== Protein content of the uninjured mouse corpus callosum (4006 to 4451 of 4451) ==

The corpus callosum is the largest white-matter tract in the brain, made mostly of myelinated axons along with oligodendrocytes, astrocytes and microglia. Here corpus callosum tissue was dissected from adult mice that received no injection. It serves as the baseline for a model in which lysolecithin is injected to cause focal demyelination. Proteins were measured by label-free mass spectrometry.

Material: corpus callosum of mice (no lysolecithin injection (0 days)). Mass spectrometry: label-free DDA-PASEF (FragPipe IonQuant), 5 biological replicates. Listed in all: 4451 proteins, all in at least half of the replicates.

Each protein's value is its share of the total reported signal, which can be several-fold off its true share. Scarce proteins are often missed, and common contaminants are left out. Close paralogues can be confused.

4006. Dglucy	16 ppm
4007. Q9CPS8 Small membrane A-kinase anchor protein	16 ppm
4008. Fads1	16 ppm
4009. Tmeff2	16 ppm
4010. Hcn3	16 ppm
4011. Naa35	16 ppm
4012. Dlgap2	16 ppm
4013. Rfk	16 ppm
4014. Adgrb3	16 ppm
4015. Sorcs2	16 ppm
4016. Map3k5	16 ppm
4017. Tmem278	16 ppm
4018. Plpp1	15 ppm
4019. Arrb2	15 ppm
4020. Chtop	15 ppm
4021. Pzp	15 ppm
4022. Synj2	15 ppm
4023. Olfm2	15 ppm
4024. Rmnd5a	15 ppm
4025. Tgoln1	15 ppm
4026. Ndufaf1	15 ppm
4027. Rnf157	15 ppm
4028. Brinp2	15 ppm
4029. Ddr1	15 ppm
4030. Atp8a2	15 ppm
4031. Hace1	15 ppm
4032. Crtac1	15 ppm
4033. Rwdd4	15 ppm
4034. Pikfyve	15 ppm
4035. Phkb	15 ppm
4036. Csad	15 ppm
4037. Tbc1d10a	15 ppm
4038. Srpra	15 ppm
4039. Ccdc90b	15 ppm
4040. Tmcc3	15 ppm
4041. Rcn1	15 ppm
4042. Deptor	15 ppm
4043. Tp53bp2	15 ppm
4044. Kif3a	15 ppm
4045. Gjc2	15 ppm
4046. Odr4	15 ppm
4047. Lipe	15 ppm
4048. Thyn1	15 ppm
4049. Slc25a14	15 ppm
4050. Snx9	15 ppm
4051. Triap1	15 ppm
4052. Ppp4r4	15 ppm
4053. Tbc1d22a	15 ppm
4054. Eps8	15 ppm
4055. Mybbp1a	15 ppm
4056. Adpgk	15 ppm
4057. Sephs2	15 ppm
4058. Daglb	15 ppm
4059. Lrrc1	15 ppm
4060. Ulk3	15 ppm
4061. Sf3b6	15 ppm
4062. Arhgef18	15 ppm
4063. Rassf2	15 ppm
4064. Cdk5r2	15 ppm
4065. Ap1s2	15 ppm
4066. Gnpat	15 ppm
4067. Hapln4	14 ppm
4068. Enpp5	14 ppm
4069. Cog4	14 ppm
4070. Tmod1	14 ppm
4071. Yjefn3	14 ppm
4072. Ube2g2	14 ppm
4073. Cdc123	14 ppm
4074. H2az1	14 ppm
4075. Tbl1xr1	14 ppm
4076. Mtif2	14 ppm
4077. Fkbp5	14 ppm
4078. Lrrc7	14 ppm
4079. Nubp1	14 ppm
4080. Rragb	14 ppm
4081. Rars2	14 ppm
4082. Agrn	14 ppm
4083. Bicd2	14 ppm
4084. Commd4	14 ppm
4085. Eef1akmt1	14 ppm
4086. Clcc1	14 ppm
4087. Tbk1	14 ppm
4088. Cdc23	14 ppm
4089. Coq6	14 ppm
4090. Slc33a1	14 ppm
4091. Ptpn2	14 ppm
4092. Inpp5k	14 ppm
4093. Ngly1	14 ppm
4094. Ubap1	14 ppm
4095. Rps24	14 ppm
4096. Slc16a7	14 ppm
4097. Miga1	14 ppm
4098. Ergic3	14 ppm
4099. Pex5	14 ppm
4100. Mboat2	14 ppm
4101. Apip	14 ppm
4102. Rasgrp1	14 ppm
4103. Ggact	14 ppm
4104. Mycbp2	14 ppm
4105. Usp10	14 ppm
4106. Vps9d1	14 ppm
4107. Ppp1r13b	14 ppm
4108. Ppp1r16b	14 ppm
4109. Arsg	14 ppm
4110. Cacna2d2	14 ppm
4111. Smarcb1	14 ppm
4112. Wipi1	14 ppm
4113. Mtmr3	14 ppm
4114. Ppp1r3g	14 ppm
4115. Erlin1	14 ppm
4116. Il33	14 ppm
4117. Mrpl10	14 ppm
4118. Ltn1	14 ppm
4119. Glmn	14 ppm
4120. Gtf2b	14 ppm
4121. Nup214	14 ppm
4122. Bid	14 ppm
4123. Chn2	14 ppm
4124. Lemd3	14 ppm
4125. B4gat1	14 ppm
4126. Pla2g15	14 ppm
4127. Nyap2	13 ppm
4128. Osbpl3	13 ppm
4129. Ogfrl1	13 ppm
4130. Scn4b	13 ppm
4131. Endog	13 ppm
4132. Upf2	13 ppm
4133. Rcbtb1	13 ppm
4134. Kif21b	13 ppm
4135. Lrrc75a	13 ppm
4136. Cntnap5a	13 ppm
4137. Prkab1	13 ppm
4138. Diablo	13 ppm
4139. Cwc15	13 ppm
4140. Mrps27	13 ppm
4141. Rbbp5	13 ppm
4142. Epb41	13 ppm
4143. Psmd10	13 ppm
4144. Map3k4	13 ppm
4145. Unk	13 ppm
4146. Alg5	13 ppm
4147. Anapc2	13 ppm
4148. Plxnb3	13 ppm
4149. Rad21	13 ppm
4150. Rbsn	13 ppm
4151. Brap	13 ppm
4152. Acox3	13 ppm
4153. Yes1	13 ppm
4154. Anapc5	13 ppm
4155. Sec14l1	13 ppm
4156. Itga1	13 ppm
4157. Otulin	13 ppm
4158. Cav1	13 ppm
4159. Tmem87a	13 ppm
4160. Entpd5	13 ppm
4161. Ophn1	13 ppm
4162. Nlgn1	13 ppm
4163. Sec16a	13 ppm
4164. Osbpl9	13 ppm
4165. Garnl3	13 ppm
4166. Insr	13 ppm
4167. Golt1b	13 ppm
4168. Amacr	13 ppm
4169. Syt13	13 ppm
4170. Frmd4a	13 ppm
4171. Scpep1	13 ppm
4172. Pnck	13 ppm
4173. Thrap3	13 ppm
4174. Rps8	13 ppm
4175. Megf10	13 ppm
4176. Kifap3	13 ppm
4177. Sec24a	13 ppm
4178. Klhl22	13 ppm
4179. Pigu	13 ppm
4180. Khdrbs3	13 ppm
4181. Yme1l1	13 ppm
4182. Mrpl37	13 ppm
4183. Adcy3	13 ppm
4184. Mrps23	13 ppm
4185. Htra1	13 ppm
4186. Slc6a4	13 ppm
4187. Podxl2	13 ppm
4188. Lrfn1	13 ppm
4189. Rrm2b	13 ppm
4190. Grid1	13 ppm
4191. Dlgap3	13 ppm
4192. Cog7	13 ppm
4193. Scly	12 ppm
4194. Serpina1b	12 ppm
4195. Adcy8	12 ppm
4196. Clcn2	12 ppm
4197. Ptprn	12 ppm
4198. Smpd2	12 ppm
4199. Plekhm2	12 ppm
4200. Nucb2	12 ppm
4201. Smpdl3a	12 ppm
4202. Sez6	12 ppm
4203. Kcnd3	12 ppm
4204. Rwdd2a	12 ppm
4205. Stxbp2	12 ppm
4206. Aatk	12 ppm
4207. Kptn	12 ppm
4208. Podxl	12 ppm
4209. Mast3	12 ppm
4210. Nek9	12 ppm
4211. Ankrd46	12 ppm
4212. Rdh13	12 ppm
4213. Rpl29	12 ppm
4214. Minpp1	12 ppm
4215. Dhx9	12 ppm
4216. Sympk	12 ppm
4217. Thoc2	12 ppm
4218. Prcp	12 ppm
4219. Gcc2	12 ppm
4220. Angel2	12 ppm
4221. Zc3hc1	12 ppm
4222. Jakmip3	12 ppm
4223. Tacc2	12 ppm
4224. Ntrk3	12 ppm
4225. Mpv17	12 ppm
4226. Kndc1	12 ppm
4227. Ap3b1	12 ppm
4228. Mapk11	12 ppm
4229. Naaa	12 ppm
4230. Pabpn1	12 ppm
4231. Tdrd7	12 ppm
4232. Cd38	12 ppm
4233. Ctbs	12 ppm
4234. Astn2	12 ppm
4235. Trrap	12 ppm
4236. Ubl5	12 ppm
4237. Fam210b	12 ppm
4238. Gas2l1	12 ppm
4239. Abcb10	12 ppm
4240. Pars2	12 ppm
4241. Rps6ka3	12 ppm
4242. Extl2	12 ppm
4243. Mia2	12 ppm
4244. Aar2	12 ppm
4245. Ei24	12 ppm
4246. Usp30	11 ppm
4247. Ninj1	11 ppm
4248. Tenm1	11 ppm
4249. Gstt3	11 ppm
4250. Mrps31	11 ppm
4251. Elapor2	11 ppm
4252. Ptpn12	11 ppm
4253. Tlcd3b	11 ppm
4254. Pla2g6	11 ppm
4255. Shank2	11 ppm
4256. Rffl	11 ppm
4257. Thnsl2	11 ppm
4258. Ncbp1	11 ppm
4259. Chrm2	11 ppm
4260. Actl6a	11 ppm
4261. Npl	11 ppm
4262. Vezt	11 ppm
4263. Map3k2	11 ppm
4264. Mctp1	11 ppm
4265. Hacl1	11 ppm
4266. Fen1	11 ppm
4267. Igf1r	11 ppm
4268. Samhd1	11 ppm
4269. Uckl1	11 ppm
4270. Shoc2	11 ppm
4271. Depdc5	11 ppm
4272. Ubp1	11 ppm
4273. Fxr1	11 ppm
4274. Serac1	11 ppm
4275. Stag2	11 ppm
4276. Acin1	11 ppm
4277. Dapk3	11 ppm
4278. Lrba	11 ppm
4279. Cnnm1	11 ppm
4280. Spock1	10 ppm
4281. Amfr	10 ppm
4282. Rps27l	10 ppm
4283. Git2	10 ppm
4284. Cdkn2aip	10 ppm
4285. Aifm3	10 ppm
4286. Asic1	10 ppm
4287. Nemf	10 ppm
4288. Il6st	10 ppm
4289. Chat	10 ppm
4290. Xkr4	10 ppm
4291. Dgkd	10 ppm
4292. Oxnad1	10 ppm
4293. Cpne9	10 ppm
4294. Senp8	10 ppm
4295. Th	10 ppm
4296. Trappc14	10 ppm
4297. Agbl4	10 ppm
4298. Ybx3	10 ppm
4299. Tprkb	10 ppm
4300. Ttc3	10 ppm
4301. Zswim8	9.9 ppm
4302. Arhgap12	9.9 ppm
4303. Fam185a	9.8 ppm
4304. Ndufaf5	9.8 ppm
4305. Anpep	9.8 ppm
4306. Erlec1	9.8 ppm
4307. Cbfb	9.7 ppm
4308. Ogfod1	9.6 ppm
4309. Fam117b	9.6 ppm
4310. Cyb5r4	9.6 ppm
4311. Sptlc2	9.6 ppm
4312. Fgd4	9.6 ppm
4313. Msi1	9.4 ppm
4314. Pals1	9.4 ppm
4315. Lmf1	9.4 ppm
4316. Ccdc85a	9.4 ppm
4317. R3hcc1	9.3 ppm
4318. Cnot10	9.2 ppm
4319. Hecw1	9.2 ppm
4320. Mapk14	9.2 ppm
4321. Eif4e2	9.2 ppm
4322. Cdc5l	9.1 ppm
4323. Rpa1	9.1 ppm
4324. Ankh	9.1 ppm
4325. Bckdk	9.1 ppm
4326. Retreg1	9.1 ppm
4327. Ankrd44	9 ppm
4328. Crybb1	9 ppm
4329. Pik3cb	9 ppm
4330. Sipa1l1	9 ppm
4331. Rufy2	9 ppm
4332. Alg11	8.9 ppm
4333. Heatr3	8.9 ppm
4334. Cdkl5	8.9 ppm
4335. Tk2	8.9 ppm
4336. Pcid2	8.9 ppm
4337. Pmvk	8.9 ppm
4338. Rem2	8.9 ppm
4339. Ipo11	8.8 ppm
4340. Rnf170	8.8 ppm
4341. Ica1l	8.8 ppm
4342. Tnrc6b	8.8 ppm
4343. Sco1	8.7 ppm
4344. Taok2	8.7 ppm
4345. Custos	8.7 ppm
4346. Smyd3	8.7 ppm
4347. Samd4b	8.6 ppm
4348. Kcna3	8.6 ppm
4349. Stat5b	8.5 ppm
4350. Tmem126b	8.5 ppm
4351. Tia1	8.5 ppm
4352. Ankrd13d	8.4 ppm
4353. Ash2l	8.4 ppm
4354. Mmp17	8.4 ppm
4355. Fadd	8.3 ppm
4356. Mug1	8.3 ppm
4357. Raver1	8.3 ppm
4358. Cstf3	8.2 ppm
4359. Mios	8.1 ppm
4360. Plin4	8.1 ppm
4361. Fdft1	8.1 ppm
4362. Ranbp10	8.1 ppm
4363. Osbpl11	8 ppm
4364. Arnt2	8 ppm
4365. Rabep2	8 ppm
4366. Nup62	7.9 ppm
4367. Gpat4	7.8 ppm
4368. Xrn1	7.8 ppm
4369. Polr2i	7.7 ppm
4370. Fastkd2	7.6 ppm
4371. Mb21d2	7.6 ppm
4372. Akap1	7.6 ppm
4373. Fhip2a	7.5 ppm
4374. Wwc1	7.5 ppm
4375. Mfge8	7.4 ppm
4376. Chrm3	7.4 ppm
4377. Vps41	7.3 ppm
4378. Iqsec2	7.3 ppm
4379. Ppp1r10	7.3 ppm
4380. Slc20a1	7.2 ppm
4381. Irf3	7.2 ppm
4382. Pter	7.2 ppm
4383. Fbxw11	7.2 ppm
4384. Rasa3	7.2 ppm
4385. Enpp4	7.1 ppm
4386. Epdr1	7.1 ppm
4387. Slain1	7.1 ppm
4388. Speg	7.1 ppm
4389. Tmem240	7 ppm
4390. Map3k10	6.9 ppm
4391. Ilkap	6.9 ppm
4392. Ahsa2	6.9 ppm
4393. Abcb6	6.9 ppm
4394. Slc6a2	6.8 ppm
4395. Nkain4	6.8 ppm
4396. Vars2	6.8 ppm
4397. Bok	6.6 ppm
4398. Rbm26	6.6 ppm
4399. Slc14a1	6.5 ppm
4400. Ttc27	6.5 ppm
4401. Mertk	6.5 ppm
4402. Sphkap	6.4 ppm
4403. Grid2	6.4 ppm
4404. Mrps9	6.4 ppm
4405. Psmg4	6.3 ppm
4406. Egln1	6.3 ppm
4407. Mrpl44	6.2 ppm
4408. Ivns1abp	6.2 ppm
4409. Cnot11	6.2 ppm
4410. Prmt3	6.2 ppm
4411. Golph3l	6 ppm
4412. Sorcs3	6 ppm
4413. Npdc1	5.9 ppm
4414. Dnph1	5.9 ppm
4415. Gng7	5.8 ppm
4416. Mrpl46	5.8 ppm
4417. Zng1	5.7 ppm
4418. Hs2st1	5.7 ppm
4419. Pcsk1	5.7 ppm
4420. Arl2bp	5.6 ppm
4421. Ksr2	5.6 ppm
4422. Bin2	5.5 ppm
4423. Vcpkmt	5.5 ppm
4424. Rab11fip2	5.5 ppm
4425. Mettl13	5.5 ppm
4426. Grb14	5.5 ppm
4427. Usp25	5.5 ppm
4428. Gpr17	5.4 ppm
4429. Tmem62	5.4 ppm
4430. Ppm1l	5.3 ppm
4431. Dvl1	5.2 ppm
4432. Slc12a4	5.2 ppm
4433. Ptprg	5.1 ppm
4434. Strip2	5.1 ppm
4435. Elavl3	5 ppm
4436. Gfra1	5 ppm
4437. Dennd1a	5 ppm
4438. Cers6	4.9 ppm
4439. Foxo3	4.9 ppm
4440. Hexim1	4.8 ppm
4441. Fut8	4.6 ppm
4442. Mbd3	4.6 ppm
4443. Cdk9	4.5 ppm
4444. Uck1	4.4 ppm
4445. Garem1	4.4 ppm
4446. Caskin2	4.2 ppm
4447. Nsg2	4.1 ppm
4448. Hm13	3.7 ppm
4449. Hars2	3.4 ppm
4450. Disp2	2.6 ppm
4451. Crebbp	2.4 ppm